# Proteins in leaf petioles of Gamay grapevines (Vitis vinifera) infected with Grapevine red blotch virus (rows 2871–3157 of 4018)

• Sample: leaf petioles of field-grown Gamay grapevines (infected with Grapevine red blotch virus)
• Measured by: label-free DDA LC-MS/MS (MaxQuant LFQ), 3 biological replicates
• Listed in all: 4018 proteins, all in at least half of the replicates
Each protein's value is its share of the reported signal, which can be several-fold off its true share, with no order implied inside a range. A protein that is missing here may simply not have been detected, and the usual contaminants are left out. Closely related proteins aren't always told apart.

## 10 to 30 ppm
• 16G21_10 – Uncharacterized protein
• 26N20_150 – Hexosyltransferase
• ACO3 – Uncharacterized protein
• acsF – Uncharacterized protein
• Chi4C – chitinase
• COQ6 – Ubiquinone biosynthesis monooxygenase COQ6, mitochondrial
• grip55 – Putative ripening-related bZIP protein
• lar2 – NmrA-like domain-containing protein
• PMT5 – Polyol transporter 1
• rpl23-A – Large ribosomal subunit protein uL23cz/uL23cy
• rps8 – Small ribosomal subunit protein uS8c
• VITISV_000937 – Uncharacterized protein
• VITISV_002047 – Ferredoxin
• VITISV_002973 – Nucleoside phosphorylase domain-containing protein
• VITISV_003252 – RRM domain-containing protein
• VITISV_003752 – FAD-binding PCMH-type domain-containing protein
• VITISV_004108 – Large ribosomal subunit protein eL22
• VITISV_007511 – HIT domain-containing protein
• VITISV_007800 – Auxin efflux carrier component
• VITISV_010558 – Thaumatin-like protein
• VITISV_015341 – Peroxisomal adenine nucleotide carrier 1
• VITISV_016120 – Uncharacterized protein
• VITISV_018747 – AAA+ ATPase domain-containing protein
• VITISV_019334 – Leucine-rich repeat-containing N-terminal plant-type domain-containing protein
• VITISV_022918 – Protein proton gradient regulation 5, chloroplastic
• VITISV_023074 – Wall-associated receptor kinase galacturonan-binding domain-containing protein
• VITISV_023376 – HMG box domain-containing protein
• VITISV_026695 – Ferulate 5-hydroxylase
• VITISV_026771 – Uncharacterized protein
• VITISV_028701 – Carboxypeptidase
• VITISV_029502 – proline--tRNA ligase
• VITISV_030359 – Thaumatin-like protein
• VITISV_032639 – non-specific serine/threonine protein kinase
• VITISV_034316 – Beta-hexosaminidase
• VITISV_036507 – NB-ARC domain-containing protein
• VITISV_041251 – Alpha-galactosidase
• VITISV_042555 – GBF-interacting protein 1 N-terminal domain-containing protein
• VIT_00s0238g00020 – Uncharacterized protein
• VIT_00s0338g00050 – DSBA-like thioredoxin domain-containing protein
• VIT_00s0912g00010 – Uncharacterized protein
• VIT_00s2478g00020 – Ribosomal protein L7/L12 C-terminal domain-containing protein
• VIT_01s0010g01200 – Delta(24)-sterol reductase
• VIT_01s0011g00580 – Pentatricopeptide repeat-containing protein, mitochondrial
• VIT_01s0011g00840 – Uncharacterized protein
• VIT_01s0011g02070 – HD/PDEase domain-containing protein
• VIT_01s0011g04160 – Phosphatidic acid phosphatase type 2/haloperoxidase domain-containing protein
• VIT_01s0011g05230 – C2 domain-containing protein
• VIT_01s0011g06600 – Glutamate decarboxylase
• VIT_01s0026g00750 – AD domain-containing protein
• VIT_01s0026g01430 – DUF569 domain-containing protein
• VIT_01s0026g01720 – Single-stranded DNA-binding protein WHY1, chloroplastic
• VIT_01s0026g02070 – Peptidyl-prolyl cis-trans isomerase
• VIT_01s0026g02250 – Haloacid dehalogenase-like hydrolase domain-containing protein 3
• VIT_01s0127g00160 – Cysteine-rich receptor-like protein kinase 2
• VIT_01s0137g00250 – T-complex protein 1 subunit epsilon
• VIT_01s0150g00060 – Heme-binding protein 2
• VIT_01s0150g00180 – Exostosin GT47 domain-containing protein
• VIT_01s0244g00030 – Acyl carrier protein
• VIT_02s0012g01170 – Pyruvate kinase
• VIT_02s0012g02160 – Glycerol-3-phosphate acyltransferase, chloroplastic
• VIT_02s0012g02660 – PCI domain-containing protein
• VIT_02s0025g00100 – Beta-adaptin-like protein
• VIT_02s0025g00370 – 2-C-methyl-D-erythritol 2,4-cyclodiphosphate synthase domain-containing protein
• VIT_02s0025g02160 – ABC transporter domain-containing protein
• VIT_02s0025g02770 – glucan endo-1,3-beta-D-glucosidase
• VIT_02s0025g04020 – Corytuberine synthase
• VIT_02s0025g04230 – Thaumatin-like protein
• VIT_03s0017g00640 – Dicarboxylate transporter 2.1, chloroplastic
• VIT_03s0038g01810 – FAM50A/XAP5 C-terminal domain-containing protein
• VIT_03s0038g02200 – Peptidyl-prolyl cis-trans isomerase
• VIT_03s0038g04080 – Glutamate--tRNA ligase, chloroplastic/mitochondrial
• VIT_03s0038g04490 – diaminopimelate decarboxylase
• VIT_03s0038g04690 – NmrA-like domain-containing protein
• VIT_03s0063g00610 – Enoyl reductase (ER) domain-containing protein
• VIT_03s0063g01340 – Fe2OG dioxygenase domain-containing protein
• VIT_03s0091g00450 – PRISE-like Rossmann-fold domain-containing protein
• VIT_03s0180g00140 – Sialate O-acetylesterase domain-containing protein
• VIT_04s0008g01170 – AAA+ ATPase domain-containing protein
• VIT_04s0008g02280 – DUF1350 domain-containing protein
• VIT_04s0008g06170 – Hydroxyproline O-arabinosyltransferase-like domain-containing protein
• VIT_04s0023g00310 – CBS domain-containing protein
• VIT_04s0023g00700 – Carboxypeptidase
• VIT_04s0023g00760 – Biotin carboxyl carrier protein of acetyl-CoA carboxylase
• VIT_04s0023g02340 – Uncharacterized protein
• VIT_04s0023g02690 – Beta-galactosidase
• VIT_04s0044g00080 – RRM domain-containing protein
• VIT_04s0079g00260 – F12P19.7
• VIT_05s0020g00880 – 5'-nucleotidase domain-containing protein 4
• VIT_05s0020g01540 – type I protein arginine methyltransferase
• VIT_05s0020g02420 – BSD domain-containing protein
• VIT_05s0020g02610 – CNNM transmembrane domain-containing protein
• VIT_05s0020g03370 – Survival protein SurE-like phosphatase/nucleotidase domain-containing protein
• VIT_05s0020g03440 – Photosystem II D1 processing protein PSB27-H2, chloroplastic
• VIT_05s0029g01200 – methionine--tRNA ligase
• VIT_05s0049g01480 – Large ribosomal subunit protein bL28c
• VIT_05s0049g01930 – RRM domain-containing protein
• VIT_05s0077g00820 – DUF7906 domain-containing protein
• VIT_05s0077g01560 – Bet v I/Major latex protein domain-containing protein
• VIT_05s0094g01000 – Glycosyltransferase N-terminal domain-containing protein
• VIT_05s0102g00480 – RNA helicase
• VIT_05s0102g00770 – Protein ENHANCED DISEASE RESISTANCE 2 C-terminal domain-containing protein
• VIT_05s0124g00410 – UBX domain-containing protein
• VIT_06s0004g02040 – RRM domain-containing protein
• VIT_06s0004g03360 – Carbamoyl phosphate synthase arginine-specific large chain, chloroplastic
• VIT_06s0004g03620 – Mitogen-activated protein kinase
• VIT_06s0004g04240 – Histone H2B
• VIT_06s0004g04460 – Membrane insertase YidC/Oxa/ALB C-terminal domain-containing protein
• VIT_06s0004g06690 – Small ribosomal subunit protein bS18c
• VIT_06s0004g07530 – RRM domain-containing protein
• VIT_06s0004g07560 – Small ribosomal subunit protein mS29
• VIT_06s0061g01300 – Arogenate dehydratase
• VIT_06s0080g01050 – Peptidyl-prolyl cis-trans isomerase G
• VIT_07s0005g00010 – glutathione transferase
• VIT_07s0005g04770 – C2 domain-containing protein
• VIT_07s0031g02030 – RRM domain-containing protein
• VIT_07s0031g02090 – SH3 domain-containing protein
• VIT_07s0031g02900 – Peptidase A1 domain-containing protein
• VIT_07s0031g03200 – Ferrochelatase
• VIT_07s0104g01380 – Membrane-anchored ubiquitin-fold protein
• VIT_07s0104g01410 – OTU domain-containing protein
• VIT_07s0129g00180 – Calcium-transporting ATPase
• VIT_07s0129g00870 – Putative receptor-like protein kinase
• VIT_07s0191g00220 – Uncharacterized protein
• VIT_08s0007g03270 – Heme-binding-like protein, chloroplastic
• VIT_08s0007g03360 – Probable cytosolic iron-sulfur protein assembly protein CIAO1 homolog
• VIT_08s0007g05410 – Cystathionine beta-lyase, chloroplastic
• VIT_08s0007g05420 – CAP-Gly domain-containing protein
• VIT_08s0007g06200 – Rhodanese domain-containing protein
• VIT_08s0007g07180 – Eukaryotic translation initiation factor 3 subunit C
• VIT_08s0007g07520 – Ketoreductase domain-containing protein
• VIT_08s0007g07570 – CCR4-NOT transcription complex subunit 3
• VIT_08s0007g07600 – Pyruvate kinase
• VIT_08s0007g08410 – Extradiol ring-cleavage dioxygenase class III enzyme subunit B domain-containing protein
• VIT_08s0007g08490 – Insulin-degrading enzyme-like 1, peroxisomal
• VIT_08s0007g08530 – Glycosyltransferase STELLO1
• VIT_08s0032g00050 – AMP-dependent synthetase/ligase domain-containing protein
• VIT_08s0032g00530 – UBA domain-containing protein
• VIT_08s0040g01040 – Carboxypeptidase
• VIT_08s0040g01280 – UBA domain-containing protein
• VIT_08s0056g00040 – Uncharacterized protein
• VIT_08s0056g01560 – DRBM domain-containing protein
• VIT_08s0058g00530 – BRCA1-A complex subunit Abraxas
• VIT_08s0058g01150 – Uncharacterized protein
• VIT_08s0105g00230 – Homeobox domain-containing protein
• VIT_09s0002g01560 – LsmAD domain-containing protein
• VIT_09s0002g02470 – Serine/threonine-protein phosphatase 2A 55 kDa regulatory subunit B
• VIT_09s0002g04150 – Isochorismatase-like domain-containing protein
• VIT_09s0002g04190 – Cytochrome c-type biogenesis protein
• VIT_09s0002g04490 – PdxS/SNZ N-terminal domain-containing protein
• VIT_09s0002g05790 – Serine-threonine kinase receptor-associated protein
• VIT_09s0002g06790 – 26.5 kDa heat shock protein, mitochondrial
• VIT_09s0002g06980 – PIFI-like Ig-like domain-containing protein
• VIT_09s0002g07290 – Signal recognition particle 54 kDa protein
• VIT_09s0002g08260 – CobW C-terminal domain-containing protein
• VIT_09s0018g01800 – Acid phosphatase 1
• VIT_09s0018g01820 – mitogen-activated protein kinase kinase
• VIT_09s0018g01890 – Uncharacterized protein
• VIT_09s0070g00480 – Cell wall hydroxyproline-rich glycoprotein
• VIT_10s0003g01710 – DC-UbP/UBTD2 N-terminal domain-containing protein
• VIT_10s0003g02060 – Protein kinase domain-containing protein
• VIT_10s0003g04880 – Ferredoxin--NADP reductase
• VIT_10s0116g00730 – Serine aminopeptidase S33 domain-containing protein
• VIT_11s0016g00720 – Polygalacturonase
• VIT_11s0016g01980 – Uncharacterized protein
• VIT_11s0016g02090 – Serine aminopeptidase S33 domain-containing protein
• VIT_11s0016g02700 – Peptidase M20 dimerisation domain-containing protein
• VIT_11s0016g04710 – Serine-threonine kinase receptor-associated protein
• VIT_11s0016g05260 – DUF3119 family protein
• VIT_11s0016g05700 – TBC1 domain family member 15
• VIT_11s0016g05750 – BED-type domain-containing protein
• VIT_11s0016g05900 – ENTH domain-containing protein
• VIT_11s0037g00320 – Uncharacterized protein
• VIT_11s0052g00320 – Calcium-transporting ATPase
• VIT_11s0052g00410 – Enoyl reductase (ER) domain-containing protein
• VIT_11s0052g01370 – Microfibrillar-associated protein 1
• VIT_11s0052g01660 – DUF676 domain-containing protein
• VIT_11s0065g00450 – Uncharacterized protein
• VIT_11s0103g00120 – phenylalanine--tRNA ligase
• VIT_12s0028g00260 – phosphoribosylamine--glycine ligase
• VIT_12s0028g00470 – Conserved oligomeric Golgi complex subunit 5
• VIT_12s0028g00830 – PH domain-containing protein
• VIT_12s0028g01100 – NADP-dependent oxidoreductase domain-containing protein
• VIT_12s0028g01840 – Peroxidase
• VIT_12s0028g02380 – NECAP PHear domain-containing protein
• VIT_12s0057g00260 – NADH:ubiquinone reductase (non-electrogenic)
• VIT_12s0057g01240 – indole-3-glycerol-phosphate synthase
• VIT_12s0057g01450 – Subtilisin-like protease SBT5.3
• VIT_12s0059g01200 – Plant UBX domain-containing protein 4
• VIT_13s0019g00120 – DUF674 domain-containing protein
• VIT_13s0019g00180 – DUF674 domain-containing protein
• VIT_13s0019g01010 – Xanthoxin dehydrogenase
• VIT_13s0019g01650 – Expansin
• VIT_13s0064g00440 – Methyltransferase
• VIT_13s0064g00580 – Peptidylprolyl isomerase
• VIT_13s0064g00750 – endo-polygalacturonase
• VIT_13s0064g01660 – Beta-glucosidase 13
• VIT_13s0067g00210 – Import inner membrane translocase subunit
• VIT_13s0067g01680 – Peptide N-acetyl-beta-D-glucosaminyl asparaginase amidase A N-terminal domain-containing protein
• VIT_13s0067g03110 – Protein kinase domain-containing protein
• VIT_13s0067g03420 – Rab-GAP TBC domain-containing protein
• VIT_13s0084g00060 – Uncharacterized protein
• VIT_13s0084g00160 – Uncharacterized protein
• VIT_13s0139g00170 – Uridine 5'-monophosphate synthase
• VIT_13s0175g00050 – SHSP domain-containing protein
• VIT_14s0006g01660 – pyridoxal kinase
• VIT_14s0006g01880 – ATP-dependent Clp protease proteolytic subunit
• VIT_14s0006g01990 – W2 domain-containing protein
• VIT_14s0030g00030 – Glutathione synthetase
• VIT_14s0060g00110 – glutamate--tRNA ligase
• VIT_14s0060g01340 – GTP-binding protein SAR1A
• VIT_14s0060g01740 – Folate receptor-like domain-containing protein
• VIT_14s0060g01780 – Uncharacterized protein
• VIT_14s0066g01790 – Gibberellin-regulated protein 14
• VIT_14s0066g02250 – Protein kinase domain-containing protein
• VIT_14s0066g02390 – Alpha-mannosidase
• VIT_14s0068g00150 – Uncharacterized protein
• VIT_14s0068g00220 – Eukaryotic translation initiation factor 3 subunit M
• VIT_14s0068g00940 – non-specific serine/threonine protein kinase
• VIT_14s0068g01940 – Protein transport protein Sec61 subunit gamma
• VIT_14s0081g00580 – GPI-anchor transamidase
• VIT_14s0171g00090 – Uridine kinase
• VIT_14s0171g00220 – Ribosome-recycling factor, chloroplastic
• VIT_15s0046g01470 – Cyanobacterial aminoacyl-tRNA synthetase CAAD domain-containing protein
• VIT_15s0046g02160 – AB hydrolase-1 domain-containing protein
• VIT_15s0046g02370 – ATG8-interacting protein 1
• VIT_15s0046g03350 – Pre-mRNA cleavage factor Im 25 kDa subunit
• VIT_15s0046g03600 – Short-chain dehydrogenase/reductase
• VIT_15s0048g00800 – SEC7 domain-containing protein
• VIT_15s0048g01780 – Peptidyl-prolyl cis-trans isomerase
• VIT_15s0048g02580 – Pyruvate dehydrogenase E1 component subunit alpha
• VIT_15s0107g00240 – Uncharacterized protein
• VIT_16s0022g02120 – Peptidase M48 domain-containing protein
• VIT_16s0039g01910 – Nucleoside phosphorylase domain-containing protein
• VIT_16s0039g02120 – Zinc finger CHCC-type domain-containing protein
• VIT_16s0098g01560 – glucan endo-1,3-beta-D-glucosidase
• VIT_17s0000g00300 – Signal recognition particle subunit SRP68
• VIT_17s0000g00520 – Dehydrogenase/reductase SDR family member FEY
• VIT_17s0000g01400 – Purple acid phosphatase
• VIT_17s0000g02210 – TPR repeat-containing thioredoxin TDX
• VIT_17s0000g05650 – DUF1118 domain-containing protein
• VIT_17s0000g05990 – HVA22-like protein
• VIT_17s0000g07850 – Nucleobase-ascorbate transporter 6
• VIT_17s0000g07990 – Uncharacterized protein
• VIT_17s0000g08140 – non-specific serine/threonine protein kinase
• VIT_17s0000g08540 – SGNH hydrolase-type esterase domain-containing protein
• VIT_17s0000g09620 – Rhodanese-like domain-containing protein 11, chloroplastic
• VIT_17s0000g09770 – Vignain
• VIT_17s0000g10060 – GDSL esterase/lipase
• VIT_17s0119g00350 – 3,4-dihydroxy-2-butanone kinase
• VIT_18s0001g00060 – 1,4-alpha-glucan branching enzyme
• VIT_18s0001g00180 – non-specific serine/threonine protein kinase
• VIT_18s0001g00950 – procollagen-proline 4-dioxygenase
• VIT_18s0001g03300 – Aminotransferase class I/classII large domain-containing protein
• VIT_18s0001g03660 – ACT domain-containing protein
• VIT_18s0001g11470 – Cytochrome P450 82A3
• VIT_18s0001g11630 – Allene oxide synthase 1, chloroplastic
• VIT_18s0001g12130 – Glycosyltransferase
• VIT_18s0001g12270 – Uncharacterized protein
• VIT_18s0001g12720 – Protein RER1
• VIT_18s0001g12880 – Jasmonate O-methyltransferase
• VIT_18s0041g00390 – Cysteine proteinase inhibitor
• VIT_19s0014g00090 – X8 domain-containing protein
• VIT_19s0014g00170 – Peptide-methionine (R)-S-oxide reductase
• VIT_19s0014g00450 – Uncharacterized protein
• VIT_19s0014g01520 – DJ-1/PfpI domain-containing protein
• VIT_19s0014g02630 – Proton pump-interactor 1
• VIT_19s0015g00980 – Protein CWC15-like A
• VIT_19s0027g00500 – Obg-like ATPase 1
• VIT_19s0027g00780 – NADH dehydrogenase [ubiquinone] flavoprotein 1, mitochondrial
• VIT_19s0085g01090 – Uncharacterized protein
• VIT_19s0177g00340 – Protein LHCP TRANSLOCATION DEFECT

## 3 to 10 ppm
• VITISV_000290 – T-complex protein 1 subunit gamma
• VITISV_004948 – Peroxin-7
• VITISV_040069 – UDP-glycosyltransferase 83A1
• VIT_00s0229g00030 – Protein transport protein sec16
• VIT_03s0038g03570 – L-ascorbate oxidase-like
• VIT_05s0051g00410 – Hydroxyethylthiazole kinase
• VIT_06s0004g04570 – Actin
• VIT_06s0004g05550 – Ras-related protein Rab11C
• VIT_09s0002g05200 – D-glycerate 3-kinase, chloroplastic
• VIT_09s0002g08930 – Defective in cullin neddylation protein
• VIT_15s0046g01350 – Tubulin gamma chain
• VIT_16s0050g02180 – Pyruvate kinase
• VIT_17s0000g01290 – UDP-arabinopyranose mutase
• VIT_18s0001g01030 – protein-disulfide reductase
• VIT_19s0014g02370 – 3-hydroxybutyryl-CoA dehydrogenase
• VIT_19s0014g03510 – Arf-GAP domain-containing protein